purH (Bifunctional purine biosynthesis protein PurH), Flavobacterium johnsoniae

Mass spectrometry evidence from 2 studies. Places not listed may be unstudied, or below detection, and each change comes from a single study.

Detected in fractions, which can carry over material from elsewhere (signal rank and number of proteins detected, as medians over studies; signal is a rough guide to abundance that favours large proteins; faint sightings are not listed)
• cultured cells, soluble fraction [no. 120 of 2400 (1 study)]
• cultured cells, membranes [no. 250 of 1800 (1 study)]
• cultured cells, outer membrane [no. 490 of 1800 (1 study)]